**MOB2 (CBK1 kinase activator protein MOB2), Saccharomyces cerevisiae**

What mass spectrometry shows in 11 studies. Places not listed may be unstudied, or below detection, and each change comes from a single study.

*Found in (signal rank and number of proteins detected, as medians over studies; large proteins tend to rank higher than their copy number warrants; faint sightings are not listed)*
cultured cells — rank 2400 of 3900 (8 studies, middle half 1900 to 2500)

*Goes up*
8 mM DTT (2 h) vs untreated — whole-cell homogenate of Saccharomyces cerevisiae (strain SSY122) cells grown in SCD medium — 2× (n=3)

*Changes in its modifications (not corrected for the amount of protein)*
S13 phosphorylation (P43563): nitrogen starvation vs exponential growth, wild type — Saccharomyces cerevisiae wild-type cells grown in synthetic dextrose complete medium — 1.9× lower (n=6)
S35 phosphorylation (P43563): starvation vs exponential growth — Saccharomyces cerevisiae BY4741 cells — 3.4× lower (n=2)
S41 phosphorylation (P43563): starvation vs exponential growth — Saccharomyces cerevisiae BY4741 cells — 4.3× higher (n=2)
S44 phosphorylation (P43563): nitrogen starvation vs exponential growth, wild type — Saccharomyces cerevisiae wild-type cells grown in synthetic dextrose complete medium — 1.6× lower (n=6)
S59 phosphorylation (P43563): starvation vs exponential growth — Saccharomyces cerevisiae BY4741 cells — 5.1× lower (n=2)